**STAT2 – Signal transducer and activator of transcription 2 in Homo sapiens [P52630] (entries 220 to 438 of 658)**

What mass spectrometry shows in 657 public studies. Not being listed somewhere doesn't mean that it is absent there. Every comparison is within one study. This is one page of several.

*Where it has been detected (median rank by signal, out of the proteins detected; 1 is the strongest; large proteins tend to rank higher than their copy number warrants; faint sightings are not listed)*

- T47D cells [rank 2700 of 5600 (5 studies, 2300 to 3900)]
- U2OS cells [rank 3000 of 6700 (12 studies, middle half 2600 to 3800)]
- NCI-H660 cells [rank 3600 of 9500 (1 study)]
- adipose-derived stem cells [rank 2000 of 3100 (1 study)]
- white matter [rank 3100 of 6900 (1 study)]
- Ewing sarcoma cells [rank 3200 of 7300 (1 study)]
- OCI-AML3 cells [rank 2400 of 4300 (3 studies, 580 to 3500)]
- A431 cells [rank 2900 of 6200 (2 studies)]
- iPSC-derived cardiomyocytes [rank 3500 of 8800 (2 studies, 2100 to 4800)]
- cervical squamous cell carcinoma cells [rank 3000 of 6300 (1 study)]
- HPNE cells [rank 2600 of 4900 (1 study)]
- Caco-2 cells (Homo sapiens with Severe acute respiratory syndrome coronavirus 2) [rank 3000 of 6300 (2 studies, 2700 to 3200)]
- HMC3 cells [rank 3400 of 8100 (2 studies, 2500 to 4200)]
- T cells [rank 2600 of 4800 (4 studies, 2000 to 2900)]
- vertebra [rank 2800 of 5700 (1 study)]
- urinary bladder [rank 2500 of 4600 (1 study)]
- TEX cells [rank 3100 of 6800 (1 study)]
- A-498 cells [rank 3200 of 7400 (1 study)]
- midbrain organoids [rank 3000 of 6300 (1 study)]
- MCF-7 cells [rank 3100 of 6600 (15 studies, middle half 2500 to 3900)]
- craniopharyngioma [rank 2300 of 3600 (1 study)]
- hepatic progenitor cells [rank 2200 of 3400 (1 study)]
- T24 cells [rank 3300 of 7700 (2 studies, 2900 to 3800)]
- EBC-1 cells [rank 3200 of 7100 (1 study)]
- leukemic stem/progenitor cells [rank 3300 of 7800 (1 study)]
- pelvis [rank 2800 of 5400 (1 study)]
- myotubes [rank 2600 of 4800 (1 study)]
- cultured cancer cells [rank 3500 of 8300 (1 study)]
- microglia [rank 3200 of 7200 (1 study)]
- brain microvascular endothelial cells [rank 2800 of 5300 (3 studies, 2400 to 4300)]
- medulloblastoma [rank 3300 of 7700 (2 studies, 3200 to 3500)]
- HaCaT cells [rank 3300 of 7500 (4 studies, 2200 to 4000)]
- bone marrow plasma cells [rank 3000 of 5900 (1 study)]
- OCI-AML5 cells [rank 2900 of 5900 (1 study)]
- memory T cells [rank 2900 of 5500 (1 study)]
- kidney [rank 2400 of 3900 (3 studies, 1600 to 3100)]
- SCaBER cells [rank 2800 of 5400 (1 study)]
- blood neutrophils [rank 2700 of 4800 (2 studies, 2100 to 3200)]
- myoblasts (Homo sapiens with Zika virus) [rank 2200 of 3300 (1 study)]
- medulloblastoma tumor [rank 3500 of 8300 (1 study)]
- mobilized peripheral blood CD34+ cells [rank 3500 of 8300 (1 study)]
- hepatocyte spheroids [rank 2300 of 3400 (2 studies, 2000 to 2500)]
- aortic smooth muscle cells [rank 2800 of 5300 (1 study)]
- embryonic stem cells [rank 3500 of 8100 (4 studies, 3300 to 5300)]
- aortic valve [rank 2400 of 3800 (1 study)]
- UPMD2 cells [rank 2200 of 3200 (1 study)]
- K562 cells [rank 3200 of 6500 (18 studies, middle half 2500 to 3600)]
- BxPC-3 cells [rank 2300 of 3400 (2 studies)]
- bronchial epithelial cells (Homo sapiens with Severe acute respiratory syndrome coronavirus 2) [rank 2900 of 5400 (1 study)]
- mammary epithelial and breast cancer cell lines [rank 2600 of 4300 (1 study)]
- retinal pigment epithelium [rank 3300 of 7100 (1 study)]
- THP-1 macrophages [rank 2500 of 4000 (4 studies, 1900 to 2800)]
- olfactory mucosa [rank 2300 of 3300 (1 study)]
- bronchial epithelial cells (Homo sapiens with Severe acute respiratory syndrome-related coronavirus) [rank 2900 of 5400 (1 study)]
- BT-549 cells [rank 3000 of 5900 (2 studies, 2700 to 3400)]
- granulosa cells [rank 2800 of 5200 (2 studies, 2700 to 2900)]
- H460 cells [rank 3200 of 6500 (1 study)]
- endothelial colony forming cells [rank 3600 of 8300 (1 study)]
- UT-7 cells [rank 3000 of 5900 (1 study)]
- RKO cells [rank 3400 of 7200 (2 studies, 2900 to 3800)]
- lymphoma cell lines [rank 3800 of 9100 (1 study)]
- DAOY cells [rank 3300 of 7000 (1 study)]
- Mono-Mac-6 cells [rank 3100 of 6000 (1 study)]
- skull bone marrow [rank 2600 of 4300 (1 study)]
- liver spheroids [rank 3100 of 5900 (1 study)]
- prostate cancer organoids [rank 3400 of 7100 (1 study)]
- CD4+ CAR-T cells [rank 2900 of 5100 (1 study)]
- PNT1A cells [rank 2900 of 5300 (1 study)]
- epidermis of skin equivalent [rank 2400 of 3700 (1 study)]
- H9 embryonic stem cells [rank 2700 of 4600 (1 study)]
- DLD-1 cells [rank 3600 of 7800 (4 studies, 2400 to 4000)]
- blood outgrowth endothelial cells [rank 3700 of 8300 (1 study)]
- induced pluripotent stem cells [rank 3600 of 7900 (10 studies, middle half 3500 to 4000)]
- pancreatic cancer cells [rank 3400 of 7000 (2 studies, 3100 to 3700)]
- A549 cells (Homo sapiens with Influenza A virus) [rank 3800 of 8600 (3 studies, 2600 to 5900)]
- U937 cells [rank 3200 of 6100 (2 studies, 2500 to 3900)]
- LX-2 cells [rank 3500 of 7300 (2 studies, 2800 to 4200)]
- liver metastasis [rank 3400 of 7000 (1 study)]
- DU145 cells [rank 3200 of 6200 (2 studies, 3100 to 3400)]
- BT-20 cells [rank 3700 of 8100 (1 study)]
- MIA PaCa-2 cells [rank 3400 of 7000 (1 study)]
- H1299 cells [rank 3200 of 5900 (2 studies, 2100 to 4200)]
- H4 cells [rank 3000 of 5100 (1 study)]
- HCT116 cells [rank 3400 of 6700 (7 studies, 2700 to 5200)]
- urothelial tumor cells [rank 2500 of 3700 (1 study)]
- LPS141 cells [rank 3400 of 6600 (1 study)]
- A2780 cells [rank 3600 of 7600 (2 studies, 3000 to 4200)]
- kidney cortex [rank 2900 of 4600 (2 studies, 2200 to 3500)]
- A673 cells [rank 3200 of 5900 (2 studies, 2600 to 3800)]
- lung endothelial cells [rank 3900 of 8500 (1 study)]
- naive T cells [rank 3100 of 5400 (1 study)]
- RS4;11 cells [rank 3200 of 5800 (1 study)]
- T2 cells [rank 2900 of 4700 (1 study)]
- DKFZ-BT40 cells [rank 3200 of 5600 (1 study)]
- VCaP cells [rank 3600 of 7100 (1 study)]
- KG-1a cells [rank 3300 of 6000 (1 study)]
- bronchoalveolar lavage fluid [rank 2900 of 4600 (1 study)]
- Burkitt lymphoma tumor [rank 3000 of 4900 (1 study)]
- pancreas [rank 3100 of 5400 (2 studies, 2300 to 4000)]
- stem cell-derived cerebral organoids [rank 3200 of 5600 (1 study)]
- HAP1 cells [rank 3700 of 7400 (6 studies, 2400 to 4600)]
- kidney endothelial cells [rank 4000 of 8500 (1 study)]
- pancreatic duct-like organoids [rank 3100 of 5200 (2 studies, 2800 to 3400)]
- aortic endothelial cells [rank 4000 of 8600 (1 study)]
- carotid atherosclerotic plaque [rank 2900 of 4400 (1 study)]
- SH-SY5Y cells [rank 4100 of 8900 (6 studies, 2900 to 5600)]
- patient-derived tumoroids [rank 3600 of 6600 (1 study)]
- SEM cells [rank 3900 of 8100 (1 study)]
- iPSC-derived midbrain progenitor cells [rank 3600 of 6700 (1 study)]
- Jurkat cells [rank 3800 of 7600 (4 studies, 2900 to 5000)]
- limbal epithelial stem cells [rank 2800 of 4100 (1 study)]
- exocrine pancreas [rank 3600 of 6700 (1 study)]
- HUVEC [rank 3500 of 6500 (5 studies, 1900 to 4200)]
- HFFF2 cells (Homo sapiens with Human betaherpesvirus 5) [rank 3600 of 6800 (1 study)]
- SUM159PT cells [rank 3200 of 5400 (2 studies, 3000 to 3400)]
- OE33 cells [rank 3300 of 5500 (1 study)]
- cardiac endothelial cells [rank 4000 of 8400 (1 study)]
- Huh7 cells [rank 4200 of 9000 (4 studies, 2200 to 5000)]
- liver endothelial cells [rank 4100 of 8400 (1 study)]
- brain endothelial cells [rank 4100 of 8500 (1 study)]
- ovarian clear cell carcinoma cells [rank 3500 of 6100 (1 study)]
- dermal lymphatic endothelial cells [rank 3100 of 4600 (1 study)]
- trophoblast stem cells [rank 3000 of 4400 (1 study)]
- HepG2 cells [rank 4100 of 8200 (9 studies, middle half 3700 to 4700)]
- OPM-2 cells [rank 4100 of 8100 (1 study)]
- NCI-H2030 cells [rank 3400 of 5600 (2 studies, 2900 to 3900)]
- HaCaT cells (Homo sapiens with Human alphaherpesvirus 1) [rank 3700 of 6600 (1 study)]
- HT-29 cells [rank 4400 of 9100 (3 studies, 3900 to 4500)]
- CaOV3 cells [rank 3200 of 5000 (1 study)]
- kidney tubulointerstitium [rank 3800 of 6800 (1 study)]
- MFM223 and MDA-MB-231 cells [rank 3800 of 6900 (1 study)]
- HT-1080 cells [rank 4200 of 8500 (2 studies, 4000 to 4500)]
- LNCaP AI cells [rank 3800 of 6700 (1 study)]
- colorectal adenoma [rank 3700 of 6300 (2 studies, 3100 to 4200)]
- MDA-MB-468 cells [rank 4400 of 8800 (2 studies, 4200 to 4500)]
- iPSC-derived cardiac cells [rank 3900 of 6800 (1 study)]
- A549-hACE2 cells [rank 3800 of 6700 (1 study)]
- lung microvascular endothelial cells [rank 3200 of 4600 (1 study)]
- induced neurons [rank 4300 of 8100 (2 studies, 4000 to 4500)]
- LM3 cells [rank 3400 of 5300 (1 study)]
- THP-1 cells (Homo sapiens with Semliki Forest virus) [rank 3300 of 4900 (1 study)]
- jejunal enterocytes [rank 3700 of 6200 (1 study)]
- A375 cells [rank 4000 of 7100 (6 studies, 3000 to 5400)]
- jejunal mucosa [rank 3800 of 6400 (1 study)]
- Capan-2 cells [rank 3300 of 4900 (1 study)]
- AsPC-1 cells [rank 3900 of 6700 (1 study)]
- HL-60 cells [rank 3600 of 5700 (3 studies)]
- PL-21 cells [rank 3600 of 5700 (1 study)]
- CA1 region of hippocampus [rank 3500 of 5300 (1 study)]
- pancreatic islets [rank 4000 of 6900 (1 study)]
- DKFZ-BT66 cells [rank 3600 of 5700 (1 study)]
- tonsil [rank 3400 of 5000 (1 study)]
- SW480 cells [rank 4100 of 6900 (5 studies, 3200 to 4800)]
- KYSE-270 cells [rank 4400 of 8300 (1 study)]
- hippocampus [rank 3600 of 5300 (1 study)]
- A549 cells [rank 4100 of 6900 (13 studies, middle half 2400 to 4200)]
- embryoid bodies [rank 4200 of 7200 (1 study)]
- SK-MEL-147 cells [rank 4400 of 8000 (1 study)]
- glioma stem cells [rank 4600 of 8500 (2 studies, 4500 to 4700)]
- H441 cells [rank 4400 of 7700 (2 studies, 3500 to 5300)]
- HEK293T cells [rank 4900 of 9600 (3 studies, 3500 to 6800)]
- fibroblasts (Homo sapiens with Human betaherpesvirus 5) [rank 4100 of 6900 (1 study)]
- MM6 cells [rank 3900 of 5900 (1 study)]
- A549-hACE2 cells (Homo sapiens with Severe acute respiratory syndrome coronavirus 2) [rank 4100 of 6700 (1 study)]
- choroid plexus organoids [rank 4000 of 6300 (1 study)]
- intestinal organoid monolayers (Homo sapiens with microbial community) [rank 4000 of 6300 (1 study)]
- OVCAR-8 cells [rank 3900 of 6000 (1 study)]
- fibroblasts (Homo sapiens with human cytomegalovirus) [rank 4100 of 6600 (1 study)]
- MD55A3 cells [rank 4400 of 7700 (1 study)]
- ME-1 cells [rank 3900 of 5800 (1 study)]
- SK-N-BE(2) cells [rank 4400 of 7600 (1 study)]
- cerebral organoids [rank 4400 of 7700 (2 studies, 4300 to 4600)]
- prostate cancer cells [rank 5000 of 9600 (1 study)]
- induced hepatocytes [rank 3900 of 5900 (1 study)]
- Merkel cell carcinoma xenograft tumor (Homo sapiens with Mus musculus) [rank 5300 of 11000 (1 study)]
- cancer cell lines [rank 4200 of 6600 (1 study)]
- LS174T cells [rank 4000 of 6000 (1 study)]
- A549 cells (Homo sapiens with Simian adenovirus Y25 with Severe acute respiratory syndrome coronavirus 2) [rank 4200 of 6400 (1 study)]
- brain [rank 4100 of 6300 (1 study)]
- blastocyst [rank 4000 of 5800 (1 study)]
- MEL202 R625G-DEG cells [rank 4700 of 7900 (1 study)]
- OECM-1 cells [rank 4300 of 6700 (1 study)]
- thoracic aorta [rank 4400 of 6800 (1 study)]
- MelJuSo cells [rank 4400 of 6700 (1 study)]
- QBI-293 cells [rank 4500 of 7000 (1 study)]
- HCCLM3 cells [rank 4100 of 5800 (1 study)]
- PANC-1 cells [rank 4900 of 8500 (2 studies, 4600 to 5300)]
- T-ALL cells [rank 4700 of 7500 (1 study)]
- HEK293 cells [rank 4700 of 7700 (11 studies, middle half 3900 to 5100)]
- BLM cells [rank 4700 of 7700 (1 study)]
- cultured breast cell line [rank 4500 of 6900 (1 study)]
- iPSC-derived neuronal cells [rank 4800 of 7600 (1 study)]
- HEK293 Flp-In cells [rank 5100 of 8400 (1 study)]
- SW620 cells [rank 4800 of 7200 (2 studies, 4100 to 5500)]
- colon goblet cells [rank 4700 of 6800 (1 study)]
- SNU-C5 cells (Homo sapiens with Escherichia coli) [rank 5700 of 9100 (1 study)]
- SNU-C5 cells [rank 5400 of 8000 (1 study)]
- PSN1 cells [rank 5800 of 8900 (1 study)]
- MCF10A cells [rank 5600 of 8400 (2 studies, 4900 to 6400)]
- LP-1 cells [rank 5600 of 8100 (1 study)]
- iPSC-derived dopaminergic neurons [rank 6000 of 8800 (1 study)]
- trophectoderm-like cells [rank 6000 of 8600 (1 study)]

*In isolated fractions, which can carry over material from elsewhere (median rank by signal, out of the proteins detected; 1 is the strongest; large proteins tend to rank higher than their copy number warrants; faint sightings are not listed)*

- MM.1S cells, cell surface [rank 650 of 2900 (1 study)]
- AMO-1 cells, cell surface [rank 800 of 3400 (1 study)]
- plasma cells, cell surface [rank 830 of 3500 (1 study)]
- fibroblasts, cytosol [rank 1200 of 6100 (1 study)]
- IMR-90 cells, soluble fraction [rank 1300 of 7100 (1 study)]
- fibroblasts, cytosol (Homo sapiens with Murine respirovirus) [rank 1200 of 5900 (1 study)]
- foreskin fibroblasts, cytoplasm [rank 1400 of 5900 (1 study)]
- cerebral cortex, microvessels [rank 1400 of 6100 (1 study)]
- angular gyrus, sarkosyl-insoluble fraction [rank 1700 of 7500 (1 study)]
- fibroblasts, organelles (Homo sapiens with Murine respirovirus) [rank 1700 of 6700 (1 study)]
- metastatic melanoma tissue, extracellular vesicles [rank 1700 of 6000 (1 study)]
- IMR-90 cells, insoluble fraction [rank 2100 of 7300 (1 study)]
- engineered vascular tissue, soluble extract [rank 2400 of 8100 (1 study)]
- engineered vascular tissue, ECM-enriched extract (guanidine) [rank 2300 of 7800 (1 study)]

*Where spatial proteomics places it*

- nucleus [U2OS cells, MRC-5 cells, CFBE41o- cells]
- cytosol [HEK293 cells, SGBS adipocytes, SGBS preadipocytes]

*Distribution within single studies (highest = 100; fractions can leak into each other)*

- pleura cancer cell lines 100, kidney cancer cell lines 79, thyroid cancer cells 72, haematopoietic and lymphoid cancer cell lines 64, down to stomach cancer cell lines 33